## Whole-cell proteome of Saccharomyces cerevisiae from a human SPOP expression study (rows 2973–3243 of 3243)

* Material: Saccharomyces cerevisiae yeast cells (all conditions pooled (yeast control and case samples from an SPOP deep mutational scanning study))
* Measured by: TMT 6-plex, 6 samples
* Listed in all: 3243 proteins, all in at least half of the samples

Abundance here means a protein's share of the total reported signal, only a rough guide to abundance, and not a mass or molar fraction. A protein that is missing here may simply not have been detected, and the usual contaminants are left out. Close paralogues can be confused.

rank	symbol	accession	protein_name	abundance (ppm)
2973	YKR078W	P36158	Uncharacterized protein YKR078W	14
2974	RGC1	Q06108	Regulator of the glycerol channel 1	14
2975	SBE2	P42223	Protein SBE2	14
2976	MRS1	P07266	Mitochondrial RNA-splicing protein MRS1	14
2977	YOR022C	Q12204	Probable phospholipase YOR022C, mitochondrial	13
2978	YMR160W	Q03823	Uncharacterized protein YMR160W	13
2979	RAD30	Q04049	DNA polymerase eta	13
2980	CYC2	P38909	Cytochrome c mitochondrial import factor CYC2	13
2981	ATP10	P18496	Mitochondrial ATPase complex subunit ATP10	13
2982	GRC3	Q07845	Polynucleotide 5'-hydroxyl-kinase GRC3	13
2983	BNA5	Q05979	Kynureninase	13
2984	FDH1	Q08911	Formate dehydrogenase 1	13
2985	YKU70	P32807	ATP-dependent DNA helicase II subunit 1	13
2986	MOB2	P43563	CBK1 kinase activator protein MOB2	13
2987	IZH2	Q12442	ADIPOR-like receptor IZH2	13
2988	YHR022C	P38763	Uncharacterized protein YHR022C	13
2989	YLR177W	Q06251	Uncharacterized protein YLR177W	13
2990	YOL107W	Q12239	Transmembrane protein 115 homolog	13
2991	YHR202W	P38887	Uncharacterized protein YHR202W	13
2992	SEG2	P34250	Eisosome protein SEG2	13
2993	BAS1	P22035	Myb-like DNA-binding protein BAS1	13
2994	IDP3	P53982	Isocitrate dehydrogenase [NADP]	13
2995	FAR3	P46671	Factor arrest protein 3	13
2996	PKH2	Q12236	Serine/threonine-protein kinase PKH2	13
2997	RHB1	P25378	GTP-binding protein RHB1	13
2998	TLG1	Q03322	t-SNARE affecting a late Golgi compartment protein 1	13
2999	MGA2	P40578	Protein MGA2	13
3000	RAD9	P14737	DNA repair protein RAD9	13
3001	GLC8	P41818	Protein GLC8	13
3002	PHR1	P05066	Deoxyribodipyrimidine photo-lyase, mitochondrial	13
3003	SGM1	P47166	Protein SGM1	13
3004	BPH1	P25356	Beige protein homolog 1	13
3005	RTC1	Q08281	Restriction of telomere capping protein 1	13
3006	TEL2	P53038	Telomere length regulation protein TEL2	13
3007	RTC4	P53850	Restriction of telomere capping protein 4	13
3008	BET1	P22804	Protein transport protein BET1	13
3009	CSA1	Q06616	CDC5 pindle pole body anchor protein 1	13
3010	FMP45	Q07651	SUR7 family protein FMP45	13
3011	KCC4	P25389	Probable serine/threonine-protein kinase KCC4	13
3012	PHM7	Q12252	Phosphate metabolism protein 7	13
3013	BUL2	Q03758	Ubiquitin ligase-binding protein BUL2	13
3014	IKS1	P47042	Probable serine/threonine-protein kinase IKS1	13
3015	SWI4	P25302	Regulatory protein SWI4	13
3016	YCR051W	P25631	Ankyrin repeat-containing protein YCR051W	13
3017	ZIM17	P42844	Mitochondrial protein import protein ZIM17	12
3018	GAP1	P19145	General amino-acid permease GAP1	12
3019	YPT11	P48559	GTP-binding protein YPT11	12
3020	STB6	P36085	Protein STB6	12
3021	NCR1	Q12200	NPC intracellular sterol transporter 1-related protein 1	12
3022	CDC123	Q05791	Translation initiation factor eIF2 assembly protein	12
3023	LDB17	Q12342	Protein LDB17	12
3024	MSB1	P21339	Morphogenesis-related protein MSB1	12
3025	YUH1	P35127	Ubiquitin carboxyl-terminal hydrolase YUH1	12
3026	STE18	P18852	Guanine nucleotide-binding protein subunit gamma	12
3027	PAN2	P53010	PAN2-PAN3 deadenylation complex catalytic subunit PAN2	12
3028	YMR130W	Q04223	Uncharacterized protein YMR130W	12
3029	GCR2	Q01722	Glycolytic genes transcriptional activator GCR2	12
3030	YKL107W	P34251	Uncharacterized oxidoreductase YKL107W	12
3031	URN1	Q06525	Pre-mRNA-splicing factor URN1	12
3032	COA6	Q3E846	Cytochrome c oxidase assembly factor 6	12
3033	ASA1	Q06822	ASTRA-associated protein 1	12
3034	TAH18	Q12181	NADPH-dependent diflavin oxidoreductase 1	12
3035	RAD59	Q12223	DNA repair protein RAD59	12
3036	CBF1	P17106	Centromere-binding protein 1	12
3037	GLG2	P47011	Glycogenin-2	12
3038	JNM1	P36224	Nuclear migration protein JNM1	12
3039	FCY1	Q12178	Cytosine deaminase	12
3040	TCO89	Q08921	Target of rapamycin complex 1 subunit TCO89	12
3041	KIP2	P28743	Kinesin-like protein KIP2	12
3042	SIW14	P53965	Inositol diphosphatase SIW14	12
3043	PPH22	P23595	Serine/threonine-protein phosphatase PP2A-2 catalytic subunit	12
3044	CWC15	Q03772	Pre-mRNA-splicing factor CWC15	12
3045	NAS2	P40555	Probable 26S proteasome regulatory subunit p27	12
3046	YMR1	P47147	Phosphoinositide 3-phosphatase	12
3047	SIR4	P11978	Regulatory protein SIR4	12
3048	CDC40	P40968	Pre-mRNA-processing factor 17	12
3049	MSN4	P33749	Zinc finger protein MSN4	12
3050	SPP382	Q06411	Pre-mRNA-splicing factor SPP382	12
3051	SDS3	P40505	Transcriptional regulatory protein SDS3	12
3052	ECM3	Q99252	Protein ECM3	12
3053	GEM1	P39722	Mitochondrial Rho GTPase 1	12
3054	LPP1	Q04396	Lipid phosphate phosphatase 1	11
3055	RCO1	Q04779	Transcriptional regulatory protein RCO1	11
3056	MFB1	Q04922	Mitochondrial F-box protein MFB1	11
3057	POL32	P47110	DNA polymerase delta subunit 3	11
3058	SFH1	Q06168	Chromatin structure-remodeling complex subunit SFH1	11
3059	RPH1	P39956	DNA damage-responsive transcriptional repressor RPH1	11
3060	DMA1	P38823	E3 ubiquitin-protein ligase DMA1	11
3061	HSH49	Q99181	Protein HSH49	11
3062	MSN1	P22148	Protein MSN1	11
3063	SNT2	P53127	E3 ubiquitin-protein ligase SNT2	11
3064	RPB4	P20433	DNA-directed RNA polymerase II subunit RPB4	11
3065	YHC1	Q05900	U1 small nuclear ribonucleoprotein C	11
3066	LDB7	P38210	Chromatin structure-remodeling complex protein RSC14	11
3067	KEX2	P13134	Kexin	11
3068	NUP60	P39705	Nucleoporin NUP60	11
3069	OXR1	Q08952	Oxidation resistance protein 1	11
3070	ENV9	Q08651	Probable oxidoreductase ENV9	11
3071	RMD1	Q03441	Sporulation protein RMD1	11
3072	STB5	P38699	Protein STB5	11
3073	PCL6	P40038	PHO85 cyclin-6	11
3074	VPS8	P39702	Vacuolar protein sorting-associated protein 8	11
3075	ARF2	P19146	ADP-ribosylation factor 2	11
3076	RBA50	Q04418	RNA polymerase II-associated protein RBA50	11
3077	BUD2	P33314	Inhibitory regulator protein BUD2/CLA2	10
3078	YLL054C	Q12244	Uncharacterized transcriptional regulatory protein YLL054C	10
3079	VPH2	P32341	Vacuolar ATPase assembly integral membrane protein VPH2	10
3080	SWI6	P09959	Regulatory protein SWI6	10
3081	RPC19	P28000	DNA-directed RNA polymerases I and III subunit RPAC2	10
3082	PSR1	Q07800	Phosphatase PSR1	10
3083	PAD1	P33751	Flavin prenyltransferase PAD1, mitochondrial	10
3084	PET54	P10834	Protein PET54	10
3085	CUL3	P53202	Cullin-3	10
3086	RSM23	Q01163	Small ribosomal subunit protein mS29	10
3087	FKH1	P40466	Fork head protein homolog 1	10
3088	RIM8	P53179	pH-response regulator protein palF/RIM8	10
3089	LOT6	Q07923	NAD(P)H-dependent FMN reductase LOT6	10
3090	CTK2	P46962	CTD kinase subunit beta	9.9
3091	ATG13	Q06628	Autophagy-related protein 13	9.8
3092	RMD5	Q12508	E3 ubiquitin-protein ligase RMD5	9.8
3093	YKL187C	P34231	Uncharacterized protein YKL187C	9.8
3094	GCN5	Q03330	Histone acetyltransferase GCN5	9.8
3095	PHA2	P32452	Probable prephenate dehydratase	9.8
3096	DSC2	Q08232	DSC E3 ubiquitin ligase complex subunit 2	9.8
3097	SWC5	P38326	SWR1-complex protein 5	9.7
3098	LTV1	P34078	Protein LTV1	9.7
3099	RAD10	P06838	DNA repair protein RAD10	9.7
3100	YML6	P51998	Large ribosomal subunit protein uL4m	9.7
3101	SAM35	P14693	Sorting assembly machinery 35 kDa subunit	9.6
3102	ACB1	P31787	Acyl-CoA-binding protein	9.6
3103	DSC3	Q12015	DSC E3 ubiquitin ligase complex subunit 3	9.6
3104	YPT35	P38815	Endosomal/vacuolar adapter protein YPT35	9.6
3105	NTH2	P35172	Probable trehalase	9.5
3106	SNU71	P53207	U1 small nuclear ribonucleoprotein component SNU71	9.5
3107	THI21	Q08975	Hydroxymethylpyrimidine/phosphomethylpyrimidine kinase THI21	9.5
3108	ENB1	Q08299	Siderophore iron transporter ENB1	9.4
3109	FCF1	Q05498	rRNA-processing protein FCF1	9.4
3110	SAS5	Q99314	Something about silencing protein 5	9.4
3111	PSF2	P40359	DNA replication complex GINS protein PSF2	9.4
3112	DFM1	Q12743	DER1-like family member protein 1	9.3
3113	BUB2	P26448	Mitotic check point protein BUB2	9.3
3114	RCR1	P38212	Protein RCR1	9.3
3115	LIN1	P38852	Protein LIN1	9.3
3116	CDC1	P40986	Cell division control protein 1	9.3
3117	LEA1	Q08963	U2 small nuclear ribonucleoprotein A'	9.3
3118	SUV3	P32580	ATP-dependent RNA helicase SUV3, mitochondrial	9.2
3119	YRF1-3	P0CX14	Y' element ATP-dependent helicase protein 1 copy 3	9.2
3120	PPQ1	P32945	Serine/threonine-protein phosphatase PPQ	9.2
3121	HEL2	Q05580	E3 ubiquitin-protein ligase HEL2	9.2
3122	MIL1	P43564	Probable lipase MIL1	9.2
3123	CCZ1	P38273	Vacuolar fusion protein CCZ1	9.1
3124	RIM15	P43565	Serine/threonine-protein kinase RIM15	9.1
3125	COX6	P00427	Cytochrome c oxidase subunit 6, mitochondrial	9
3126	YFR018C	P43599	Uncharacterized protein YFR018C	9
3127	FMP23	P38231	Protein FMP23, mitochondrial	9
3128	DUS4	Q06063	tRNA-dihydrouridine(20a/20b) synthase [NAD(P)+]	9
3129	PRR1	P28708	Serine/threonine-protein kinase PRR1	8.9
3130	MMM1	P41800	Maintenance of mitochondrial morphology protein 1	8.9
3131	IRC19	Q07843	Increased recombination centers protein 19	8.8
3132	KEL2	P50090	Kelch repeat-containing protein 2	8.7
3133	SPC29	P33419	Spindle pole component 29	8.6
3134	MDS3	P53094	Negative regulator of sporulation MDS3	8.6
3135	BXI1	P48558	Bax inhibitor 1	8.6
3136	LDO45	P40218	Lipid droplet organization protein LDO45	8.5
3137	SET1	P38827	Histone-lysine N-methyltransferase, H3 lysine-4 specific	8.5
3138	CSE4	P36012	Histone H3-like centromeric protein CSE4	8.5
3139	BUD27	P43573	Bud site selection protein 27	8.4
3140	DRN1	P53255	CWF19-like protein DRN1	8.4
3141	COX20	Q04935	Cytochrome c oxidase assembly protein COX20, mitochondrial	8.4
3142	SNF6	P18888	Transcription regulatory protein SNF6	8.3
3143	NOP19	P53317	Nucleolar protein 19	8.3
3144	ARO80	Q04052	Transcriptional activator ARO80	8.3
3145	CDC45	Q08032	Cell division control protein 45	8.3
3146	STF1	P01098	F(1)-ATPase inhibitor STF1, mitochondrial	8.2
3147	RPC17	P47076	DNA-directed RNA polymerase III subunit RPC9	8.2
3148	TEA1	P47988	TY1 enhancer activator	8.1
3149	COX14	P39103	Cytochrome c oxidase assembly protein COX14	8.1
3150	DBP1	P24784	ATP-dependent RNA helicase DBP1	8
3151	CCM1	P48237	Mitochondrial 15S rRNA processing factor CCM1	8
3152	CPR4	P25334	Peptidyl-prolyl cis-trans isomerase CPR4	8
3153	LEO1	P38439	RNA polymerase-associated protein LEO1	8
3154	YBL028C	P38202	UPF0642 protein YBL028C	7.9
3155	MSO1	P53604	Protein MSO1	7.6
3156	EMP46	Q12396	Protein EMP46	7.6
3157	DBF20	P32328	Serine/threonine-protein kinase DBF20	7.5
3158	SSN3	P39073	Meiotic mRNA stability protein kinase SSN3	7.5
3159	VHR1	P40522	Transcription factor VHR1	7.4
3160	MPH1	P40562	ATP-dependent DNA helicase MPH1	7.3
3161	MMT2	Q08970	Mitochondrial metal transporter 2	7.2
3162	SCO2	P38072	Protein SCO2, mitochondrial	7.2
3163	ARG2	P40360	Amino-acid acetyltransferase, mitochondrial	7.2
3164	OPI1	P21957	Transcriptional repressor OPI1	7.2
3165	SDH6	Q3E785	Succinate dehydrogenase assembly factor 1, mitochondrial	7.1
3166	ITR1	P30605	Myo-inositol transporter 1	7.1
3167	YDR541C	Q03049	Putative uncharacterized oxidoreductase YDR541C	7
3168	BSC5	P53755	Bypass of stop codon protein 5	7
3169	SHU1	P38751	Suppressor of HU sensitivity involved in recombination protein 1	6.9
3170	CRC1	Q12289	Mitochondrial carnitine carrier	6.8
3171	FMP25	Q08023	Protein FMP25, mitochondrial	6.8
3172	HER2	Q03557	Glutamyl-tRNA(Gln) amidotransferase subunit A, mitochondrial	6.8
3173	RLF2	Q12495	Chromatin assembly factor 1 subunit A	6.7
3174	YHR122W	P38829	MIP18 family protein YHR122W	6.7
3175	SGF29	P25554	SAGA complex subunit SGF29	6.3
3176	PDH1	Q12428	Probable 2-methylcitrate dehydratase	6.3
3177	FAU1	P40099	5-formyltetrahydrofolate cyclo-ligase	6.3
3178	YNR064C	P53750	Uncharacterized hydrolase YNR064C	6.2
3179	FAF1	P40546	Protein FAF1	6.1
3180	PEX29	Q03370	Peroxisomal membrane protein PEX29	6
3181	RMD8	P43620	Sporulation protein RMD8	6
3182	TRM13	Q12383	tRNA:m(4)X modification enzyme TRM13	6
3183	COS9	P36034	Protein COS9	5.9
3184	PAC10	P48363	Prefoldin subunit 3	5.8
3185	LDB19	Q12502	Protein LDB19	5.8
3186	TOR2	P32600	Serine/threonine-protein kinase TOR2	5.7
3187	ERD1	P16151	Protein ERD1	5.7
3188	TPM2	P40414	Tropomyosin-2	5.6
3189	SWD1	P39706	COMPASS component SWD1	5.6
3190	GRX5	Q02784	Monothiol glutaredoxin-5, mitochondrial	5.5
3191	UBP5	P39944	Ubiquitin carboxyl-terminal hydrolase 5	5.5
3192	CTF18	P49956	Chromosome transmission fidelity protein 18	5.4
3193	IML3	P38265	Inner kinetochore subunit IML3	5.3
3194	HAT2	P39984	Histone acetyltransferase type B subunit 2	5.3
3195	SNP1	Q00916	U1 small nuclear ribonucleoprotein 70 kDa homolog	5.3
3196	SSU1	P41930	Sulfite efflux pump SSU1	5.2
3197	IFH1	P39520	Protein IFH1	5.1
3198	YEA6	P39953	Mitochondrial nicotinamide adenine dinucleotide transporter 2	5.1
3199	HIP1	P06775	Histidine permease	5
3200	CKS1	P20486	Cyclin-dependent kinases regulatory subunit	4.7
3201	TMA10	Q06177	Translation machinery-associated protein 10	4.7
3202	TAZ1	Q06510	Tafazzin	4.7
3203	MUD2	P36084	Splicing factor MUD2	4.7
3204	JAC1	P53193	J-type co-chaperone JAC1, mitochondrial	4.6
3205	ETP1	P38748	RING finger protein ETP1	4.6
3206	KTR7	P40504	Probable mannosyltransferase KTR7	4.5
3207	CSC1	Q06538	Calcium permeable stress-gated cation channel 1	4.5
3208	ATP7	P30902	ATP synthase subunit d, mitochondrial	4.5
3209	URC2	Q04411	Uracil catabolism protein 2	4.4
3210	OGG1	P53397	N-glycosylase/DNA lyase	4.3
3211	TFB3	Q03290	RNA polymerase II transcription factor B subunit 3	4.3
3212	LRS4	Q04087	Monopolin complex subunit LRS4	4.2
3213	YLR173W	Q06247	Putative uncharacterized protein YLR173W	4.2
3214	TIM23	P32897	Mitochondrial import inner membrane translocase subunit TIM23	4.1
3215	YPT10	P38146	GTP-binding protein YPT10	4.1
3216	BDH2	P39713	Probable diacetyl reductase [(R)-acetoin forming] 2	4
3217	ATG11	Q12527	Autophagy-related protein 11	4
3218	APC5	Q08683	Anaphase-promoting complex subunit 5	3.9
3219	PMT5	P52867	Dolichyl-phosphate-mannose--protein mannosyltransferase 5	3.9
3220	YFR035W-A	P9WEJ4	Uncharacterized protein YFR035W-A	3.9
3221	TGL5	Q12043	Triacylglycerol lipase 5	3.8
3222	CRM2	Q12275	Homeostatic regulator of DAG	3.7
3223	SKM1	Q12469	Serine/threonine-protein kinase SKM1	3.7
3224	AVO1	Q08236	Target of rapamycin complex 2 subunit AVO1	3.6
3225	GMC1	Q04399	Putative multicopper oxidase GMC1	3.5
3226	EAF7	P53911	Chromatin modification-related protein EAF7	3.4
3227	MRPS17	Q03246	Small ribosomal subunit protein uS17m	3.4
3228	ZRT1	P32804	Zinc-regulated transporter 1	3.1
3229	INO4	P13902	Protein INO4	2.9
3230	SPC98	P53540	Spindle pole body component SPC98	2.9
3231	STE5	P32917	Protein STE5	2.8
3232	YAP1801	P38856	Clathrin coat assembly protein AP180A	2.8
3233	YPI1	P43587	Type 1 phosphatases regulator YPI1	2.7
3234	MRPL15	P36523	Large ribosomal subunit protein mL57	2.5
3235	UBX6	P47049	UBX domain-containing protein 6	2.5
3236	PAM17	P36147	Presequence translocated-associated motor subunit PAM17, mitochondrial	2.5
3237	SAP1	P39955	Protein SAP1	2.4
3238	CUE2	P36075	Endonuclease CUE2	2.2
3239	PPH3	P32345	Serine/threonine-protein phosphatase 4 catalytic subunit	2
3240	YPL191C	Q08930	Ubiquitin carboxyl-terminal hydrolase MIY1	1.9
3241	BDP1	P46678	Transcription factor TFIIIB component B''	1.5
3242	UTH1	P36135	Probable secreted beta-glucosidase UTH1	1.4
3243	SOK1	P40317	Protein SOK1	1.4